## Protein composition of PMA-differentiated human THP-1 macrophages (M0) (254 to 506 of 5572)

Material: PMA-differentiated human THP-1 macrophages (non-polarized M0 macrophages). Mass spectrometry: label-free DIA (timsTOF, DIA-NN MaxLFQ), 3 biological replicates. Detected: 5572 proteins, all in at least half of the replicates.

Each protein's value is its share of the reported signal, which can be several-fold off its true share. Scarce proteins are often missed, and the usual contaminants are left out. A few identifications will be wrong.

• RNA-binding protein FUS (FUS) [760 ppm]
• Myosin-9 (MYH9) [760 ppm]
• Hepatoma-derived growth factor (HDGF) [750 ppm]
• Cathepsin S (CTSS) [750 ppm]
• Glutamate dehydrogenase 1, mitochondrial (GLUD1) [740 ppm]
• Reticulon-4 (RTN4) [740 ppm]
• Deoxynucleoside triphosphate triphosphohydrolase SAMHD1 (SAMHD1) [740 ppm]
• Acid ceramidase (ASAH1) [740 ppm]
• Large ribosomal subunit protein eL8 (RPL7A) [740 ppm]
• Beta-hexosaminidase subunit beta (HEXB) [740 ppm]
• Probable ATP-dependent RNA helicase DDX17 (DDX17) [740 ppm]
• Leucine-rich repeat-containing protein 59 (LRRC59) [730 ppm]
• Isocitrate dehydrogenase [NADP], mitochondrial (IDH2) [730 ppm]
• Glucosidase 2 subunit beta (PRKCSH) [730 ppm]
• T-complex protein 1 subunit zeta (CCT6A) [730 ppm]
• Ezrin (EZR) [720 ppm]
• Small ribosomal subunit protein eS4, X isoform (RPS4X) [720 ppm]
• Large ribosomal subunit protein eL36 (RPL36) [720 ppm]
• Nucleosome assembly protein 1-like 1 (NAP1L1) [720 ppm]
• Mitochondrial adenyl nucleotide antiporter SLC25A24 (SLC25A24) [720 ppm]
• Guanine nucleotide-binding protein G(I)/G(S)/G(T) subunit beta-1 (GNB1) [720 ppm]
• Glutathione S-transferase P (GSTP1) [720 ppm]
• Talin-1 (TLN1) [710 ppm]
• Basigin (BSG) [710 ppm]
• Small ribosomal subunit protein uS17 (RPS11) [710 ppm]
• Farnesyl pyrophosphate synthase (FDPS) [710 ppm]
• Small ribosomal subunit protein eS27 (RPS27) [700 ppm]
• Dolichyl-diphosphooligosaccharide--protein glycosyltransferase subunit DAD1 (DAD1) [690 ppm]
• NPC intracellular cholesterol transporter 2 (NPC2) [690 ppm]
• Ribonuclease inhibitor (RNH1) [690 ppm]
• Small ribosomal subunit protein eS26 (RPS26) [690 ppm]
• Tripeptidyl-peptidase 1 (TPP1) [680 ppm]
• Peroxiredoxin-5, mitochondrial (PRDX5) [680 ppm]
• Actin-related protein 2/3 complex subunit 1B (ARPC1B) [680 ppm]
• Protein disulfide-isomerase A4 (PDIA4) [680 ppm]
• Small ribosomal subunit protein uS11 (RPS14) [680 ppm]
• Filamin-C (FLNC) [670 ppm]
• B-cell receptor-associated protein 31 (BCAP31) [670 ppm]
• Superoxide dismutase [Cu-Zn] (SOD1) [670 ppm]
• Small ribosomal subunit protein eS12 (RPS12) [660 ppm]
• Proteasome subunit alpha type-4 (PSMA4) [650 ppm]
• ADP-ribosylation factor-like protein 8B (ARL8B) [650 ppm]
• Dolichyl-diphosphooligosaccharide--protein glycosyltransferase subunit STT3A (STT3A) [650 ppm]
• Peroxisomal multifunctional enzyme type 2 (HSD17B4) [650 ppm]
• Beta-hexosaminidase subunit alpha (HEXA) [650 ppm]
• Small ribosomal subunit protein eS28 (RPS28) [640 ppm]
• Elongation factor 1-delta (EEF1D) [640 ppm]
• Dihydrolipoyllysine-residue succinyltransferase component of 2-oxoglutarate dehydrogenase complex, mitochondrial (DLST) [640 ppm]
• Small nuclear ribonucleoprotein Sm D3 (SNRPD3) [640 ppm]
• 3-ketoacyl-CoA thiolase, mitochondrial (ACAA2) [640 ppm]
• Fascin (FSCN1) [640 ppm]
• Rho GDP-dissociation inhibitor 2 (ARHGDIB) [640 ppm]
• Serine hydroxymethyltransferase, mitochondrial (SHMT2) [630 ppm]
• Cytochrome b-c1 complex subunit Rieske, mitochondrial (UQCRFS1) [630 ppm]
• ATP-dependent RNA helicase A (DHX9) [630 ppm]
• Nuclear ubiquitous casein and cyclin-dependent kinase substrate 1 (NUCKS1) [630 ppm]
• Rho GDP-dissociation inhibitor 1 (ARHGDIA) [620 ppm]
• Transketolase-like protein 1 (TKTL1) [620 ppm]
• Large ribosomal subunit protein uL18 (RPL5) [610 ppm]
• Fumarate hydratase, mitochondrial (FH) [610 ppm]
• Zyxin (ZYX) [610 ppm]
• Actin-related protein 2 (ACTR2) [600 ppm]
• T-complex protein 1 subunit beta (CCT2) [600 ppm]
• Glycogen phosphorylase, liver form (PYGL) [600 ppm]
• Dihydrolipoyl dehydrogenase, mitochondrial (DLD) [600 ppm]
• Clathrin light chain A (CLTA) [600 ppm]
• Proteasome subunit beta type-1 (PSMB1) [600 ppm]
• Tubulin alpha-4A chain (TUBA4A) [600 ppm]
• Synaptogyrin-2 (SYNGR2) [590 ppm]
• Peroxiredoxin-2 (PRDX2) [590 ppm]
• Prostaglandin E synthase 3 (PTGES3) [590 ppm]
• Lysosomal alpha-mannosidase (MAN2B1) [590 ppm]
• Cytochrome b-c1 complex subunit 1, mitochondrial (UQCRC1) [590 ppm]
• Proteasome activator complex subunit 1 (PSME1) [590 ppm]
• Large ribosomal subunit protein eL15 (RPL15) [590 ppm]
• Large ribosomal subunit protein eL19 (RPL19) [590 ppm]
• Brain acid soluble protein 1 (BASP1) [580 ppm]
• Endoplasmic reticulum resident protein 44 (ERP44) [580 ppm]
• Adenosine 5'-monophosphoramidase HINT1 (HINT1) [580 ppm]
• Cation-dependent mannose-6-phosphate receptor (M6PR) [580 ppm]
• Thymosin beta-4 (TMSB4X) [580 ppm]
• NAD(P) transhydrogenase, mitochondrial (NNT) [580 ppm]
• Large ribosomal subunit protein uL2 (RPL8) [580 ppm]
• Aspartate aminotransferase, mitochondrial (GOT2) [580 ppm]
• Interleukin enhancer-binding factor 3 (ILF3) [570 ppm]
• Heterogeneous nuclear ribonucleoprotein M (HNRNPM) [570 ppm]
• ATP synthase F(0) complex subunit f, mitochondrial (ATP5MF) [570 ppm]
• Prothymosin alpha (PTMA) [570 ppm]
• Myosin regulatory light chain 12B (MYL12B/MYL12A) [560 ppm]
• Lon protease homolog, mitochondrial (LONP1) [560 ppm]
• CD63 antigen (CD63) [560 ppm]
• Y-box-binding protein 1 (YBX1) [550 ppm]
• Proteasome subunit alpha type-7 (PSMA7) [550 ppm]
• Spliceosome RNA helicase DDX39B (DDX39B) [550 ppm]
• Translocator protein (TSPO) [550 ppm]
• ATP synthase F(0) complex subunit k, mitochondrial (ATP5MK) [540 ppm]
• ATP-dependent RNA helicase DDX3X (DDX3X) [540 ppm]
• Acetyl-CoA acetyltransferase, cytosolic (ACAT2) [540 ppm]
• Proteasome subunit alpha type-1 (PSMA1) [540 ppm]
• Glucose-6-phosphate 1-dehydrogenase (G6PD) [540 ppm]
• Cytochrome c1, heme protein, mitochondrial (CYC1) [530 ppm]
• Protein S100-A9 (S100A9) [530 ppm]
• Vacuolar protein sorting-associated protein 35 (VPS35) [530 ppm]
• Large ribosomal subunit protein eL14 (RPL14) [530 ppm]
• Serine/arginine-rich splicing factor 7 (SRSF7) [520 ppm]
• T-complex protein 1 subunit eta (CCT7) [520 ppm]
• Splicing factor U2AF 35 kDa subunit (U2AF1) [520 ppm]
• Asparagine--tRNA ligase, cytoplasmic (NARS1) [520 ppm]
• Calumenin (CALU) [520 ppm]
• Fermitin family homolog 3 (FERMT3) [510 ppm]
• Lamin-B1 (LMNB1) [510 ppm]
• Nicastrin (NCSTN) [510 ppm]
• Small nuclear ribonucleoprotein Sm D1 (SNRPD1) [510 ppm]
• X-ray repair cross-complementing protein 6 (XRCC6) [510 ppm]
• U6 snRNA-associated Sm-like protein LSm3 (LSM3) [500 ppm]
• Vesicle-trafficking protein SEC22b (SEC22B) [500 ppm]
• NADH-cytochrome b5 reductase 3 (CYB5R3) [500 ppm]
• Phosphatidylethanolamine-binding protein 1 (PEBP1) [500 ppm]
• Signal peptide peptidase (HM13) [500 ppm]
• Annexin A1 (ANXA1) [500 ppm]
• Adipocyte plasma membrane-associated protein (APMAP) [490 ppm]
• Electron transfer flavoprotein subunit beta (ETFB) [490 ppm]
• Nicotinate-nucleotide pyrophosphorylase [carboxylating] (QPRT) [490 ppm]
• Large ribosomal subunit protein uL3 (RPL3) [490 ppm]
• Large ribosomal subunit protein eL24 (RPL24) [490 ppm]
• Large ribosomal subunit protein uL13 (RPL13A) [490 ppm]
• Annexin A4 (ANXA4) [490 ppm]
• 3-hydroxyacyl-CoA dehydrogenase type-2 (HSD17B10) [480 ppm]
• Ubiquitin-like FUBI-ribosomal protein eS30 fusion protein (FAU) [480 ppm]
• V-type proton ATPase catalytic subunit A (ATP6V1A) [480 ppm]
• Large ribosomal subunit protein uL5 (RPL11) [480 ppm]
• Large ribosomal subunit protein eL34 (RPL34) [480 ppm]
• Proliferation-associated protein 2G4 (PA2G4) [480 ppm]
• Deoxyribonuclease-2-alpha (DNASE2) [480 ppm]
• Nuclear transport factor 2 (NUTF2) [480 ppm]
• Lamina-associated polypeptide 2, isoform alpha (TMPO) [480 ppm]
• Cytochrome c oxidase subunit 6C (COX6C) [480 ppm]
• Sarcoplasmic/endoplasmic reticulum calcium ATPase 2 (ATP2A2) [480 ppm]
• Hsc70-interacting protein (ST13) [470 ppm]
• Procollagen galactosyltransferase 1 (COLGALT1) [470 ppm]
• Serine beta-lactamase-like protein LACTB, mitochondrial (LACTB) [470 ppm]
• Cytochrome c oxidase subunit 7A2, mitochondrial (COX7A2) [470 ppm]
• Platelet-activating factor acetylhydrolase IB subunit beta (PAFAH1B1) [470 ppm]
• Large ribosomal subunit protein uL22 (RPL17) [470 ppm]
• Cytochrome c oxidase subunit 5B, mitochondrial (COX5B) [470 ppm]
• Nucleoside diphosphate kinase B (NME2) [470 ppm]
• Small nuclear ribonucleoprotein F (SNRPF) [470 ppm]
• Adenosylhomocysteinase (AHCY) [460 ppm]
• Ubiquitin-like modifier-activating enzyme 1 (UBA1) [460 ppm]
• Heterogeneous nuclear ribonucleoprotein L (HNRNPL) [460 ppm]
• Delta(3,5)-Delta(2,4)-dienoyl-CoA isomerase, mitochondrial (ECH1) [460 ppm]
• Regulator of microtubule dynamics protein 3 (RMDN3) [460 ppm]
• Annexin A11 (ANXA11) [460 ppm]
• Cytochrome c (CYCS) [460 ppm]
• Argininosuccinate synthase (ASS1) [450 ppm]
• Prostaglandin G/H synthase 1 (PTGS1) [450 ppm]
• Peroxisomal acyl-coenzyme A oxidase 1 (ACOX1) [450 ppm]
• Adenine phosphoribosyltransferase (APRT) [450 ppm]
• Eukaryotic translation initiation factor 6 (EIF6) [450 ppm]
• Isocitrate dehydrogenase [NAD] subunit alpha, mitochondrial (IDH3A) [450 ppm]
• Peptidyl-prolyl cis-trans isomerase FKBP2 (FKBP2) [450 ppm]
• Eukaryotic initiation factor 4A-III (EIF4A3) [450 ppm]
• Protein canopy homolog 2 (CNPY2) [450 ppm]
• Liver carboxylesterase 1 (CES1) [450 ppm]
• Vesicle-associated membrane protein-associated protein A (VAPA) [440 ppm]
• Ras-related protein Rab-2A (RAB2A) [440 ppm]
• MICOS complex subunit MIC60 (IMMT) [440 ppm]
• Ran GTPase-activating protein 1 (RANGAP1) [440 ppm]
• Large ribosomal subunit protein uL6 (RPL9) [440 ppm]
• Protein transport protein Sec61 subunit alpha isoform 1 (SEC61A1) [430 ppm]
• Interleukin enhancer-binding factor 2 (ILF2) [430 ppm]
• NHP2-like protein 1 (SNU13) [430 ppm]
• Translocon-associated protein subunit delta (SSR4) [430 ppm]
• Superoxide dismutase [Mn], mitochondrial (SOD2) [430 ppm]
• 4-trimethylaminobutyraldehyde dehydrogenase (ALDH9A1) [430 ppm]
• Gamma-interferon-inducible lysosomal thiol reductase (IFI30) [430 ppm]
• Apoptosis-associated speck-like protein containing a CARD (PYCARD) [430 ppm]
• Large ribosomal subunit protein uL16 (RPL10) [430 ppm]
• Transmembrane emp24 domain-containing protein 4 (TMED4) [430 ppm]
• Coronin-1C (CORO1C) [430 ppm]
• Persulfide dioxygenase ETHE1, mitochondrial (ETHE1) [430 ppm]
• Far upstream element-binding protein 2 (KHSRP) [420 ppm]
• DnaJ homolog subfamily C member 3 (DNAJC3) [420 ppm]
• Small nuclear ribonucleoprotein Sm D2 (SNRPD2) [420 ppm]
• Fructose-bisphosphate aldolase C (ALDOC) [420 ppm]
• Delta(14)-sterol reductase LBR (LBR) [420 ppm]
• Myeloid cell nuclear differentiation antigen (MNDA) [420 ppm]
• Ribose-phosphate pyrophosphokinase 1 (PRPS1) [420 ppm]
• Stomatin (STOM) [420 ppm]
• Splicing factor U2AF 65 kDa subunit (U2AF2) [420 ppm]
• Phosphopentomutase (PGM2) [420 ppm]
• Proteasome subunit alpha type-3 (PSMA3) [420 ppm]
• Leukotriene A-4 hydrolase (LTA4H) [420 ppm]
• Large ribosomal subunit protein eL20 (RPL18A) [420 ppm]
• Vesicle-fusing ATPase (NSF) [420 ppm]
• Signal recognition particle 9 kDa protein (SRP9) [410 ppm]
• Glutamine amidotransferase-like class 1 domain-containing protein 3, mitochondrial (GATD3) [410 ppm]
• Non-POU domain-containing octamer-binding protein (NONO) [410 ppm]
• Acetyl-CoA acetyltransferase, mitochondrial (ACAT1) [410 ppm]
• Dipeptidyl peptidase 1 (CTSC) [410 ppm]
• Tapasin (TAPBP) [410 ppm]
• rRNA 2'-O-methyltransferase fibrillarin (FBL) [410 ppm]
• Heat shock 70 kDa protein 4 (HSPA4) [400 ppm]
• Cytosolic non-specific dipeptidase (CNDP2) [400 ppm]
• Coactosin-like protein (COTL1) [400 ppm]
• Calcium load-activated calcium channel (TMCO1) [400 ppm]
• BOS complex subunit NCLN (NCLN) [390 ppm]
• Proteasome subunit alpha type-5 (PSMA5) [390 ppm]
• Neuroblast differentiation-associated protein AHNAK (AHNAK) [390 ppm]
• DNA topoisomerase 1 (TOP1) [390 ppm]
• Histone-binding protein RBBP7 (RBBP7) [390 ppm]
• Cytochrome c oxidase subunit 7C, mitochondrial (COX7C) [390 ppm]
• Poly [ADP-ribose] polymerase 1 (PARP1) [390 ppm]
• Large ribosomal subunit protein eL21 (RPL21) [390 ppm]
• Probable ATP-dependent RNA helicase DDX5 (DDX5) [390 ppm]
• Hypoxia up-regulated protein 1 (HYOU1) [390 ppm]
• Large ribosomal subunit protein eL33 (RPL35A) [390 ppm]
• T-complex protein 1 subunit epsilon (CCT5) [380 ppm]
• Proteasome subunit alpha type-6 (PSMA6) [380 ppm]
• Ethylmalonyl-CoA decarboxylase (ECHDC1) [380 ppm]
• Eukaryotic translation initiation factor 2 subunit 1 (EIF2S1) [380 ppm]
• Proteasome subunit beta type-7 (PSMB7) [380 ppm]
• Obg-like ATPase 1 (OLA1) [380 ppm]
• RNA-binding motif protein, X chromosome (RBMX) [380 ppm]
• Mitochondrial-processing peptidase subunit beta (PMPCB) [380 ppm]
• Transmembrane emp24 domain-containing protein 10 (TMED10) [380 ppm]
• Ribosomal protein eL42-like (RPL36AL) [380 ppm]
• Cation-independent mannose-6-phosphate receptor (IGF2R) [380 ppm]
• Malectin (MLEC) [380 ppm]
• Ras-related protein Rab-35 (RAB35) [370 ppm]
• Large ribosomal subunit protein uL14 (RPL23) [370 ppm]
• Alpha-actinin-1 (ACTN1) [370 ppm]
• Pyruvate dehydrogenase E1 component subunit alpha, somatic form, mitochondrial (PDHA1) [370 ppm]
• Coatomer subunit delta (ARCN1) [370 ppm]
• Nuclear pore complex protein Nup93 (NUP93) [370 ppm]
• Proteasome activator complex subunit 2 (PSME2) [370 ppm]
• Tripeptidyl-peptidase 2 (TPP2) [370 ppm]
• Lysosomal alpha-glucosidase (GAA) [370 ppm]
• Lupus La protein (SSB) [370 ppm]
• Coatomer subunit alpha (COPA) [370 ppm]
• CD9 antigen (CD9) [370 ppm]
• Importin subunit beta-1 (KPNB1) [370 ppm]
• V-type proton ATPase subunit d 1 (ATP6V0D1) [370 ppm]
• Protein transport protein Sec61 subunit beta (SEC61B) [360 ppm]
• N-acylethanolamine-hydrolyzing acid amidase (NAAA) [360 ppm]
• Cathepsin Z (CTSZ) [360 ppm]
• Sideroflexin-3 (SFXN3) [360 ppm]
• N-acetylglucosamine-6-sulfatase (GNS) [360 ppm]
• Histone deacetylase 1 (HDAC1) [360 ppm]
• Purine nucleoside phosphorylase (PNP) [360 ppm]
• Protein NipSnap homolog 2 (NIPSNAP2) [350 ppm]
• U6 snRNA-associated Sm-like protein LSm7 (LSM7) [350 ppm]
• Protein ERGIC-53 (LMAN1) [350 ppm]